Title: Chaetomium thermophilum CTHT_0061960 (Glycogen synthase kinase 3-like protein)

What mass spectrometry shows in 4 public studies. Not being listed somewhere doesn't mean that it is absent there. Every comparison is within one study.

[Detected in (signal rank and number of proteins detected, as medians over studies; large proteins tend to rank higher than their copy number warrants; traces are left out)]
mycelium	no. 320 of 3700 (1 study)
cultured cells	no. 620 of 5000 (1 study)

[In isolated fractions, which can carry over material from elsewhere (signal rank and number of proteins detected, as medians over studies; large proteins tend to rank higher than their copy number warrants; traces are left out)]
cultured cells, high-molecular-weight SEC fractions	no. 890 of 3000 (1 study)

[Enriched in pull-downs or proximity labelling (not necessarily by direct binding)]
ribosome-pellet fraction of anti-FLAG pull-downs from Chaetomium thermophilum membranes | SND3-TwinStrep/CCDC47-FLAG pull-down vs wild-type control pull-down, both in the ribosome-pellet fraction | quantified only in SND3/CCDC47 pellet (n=4)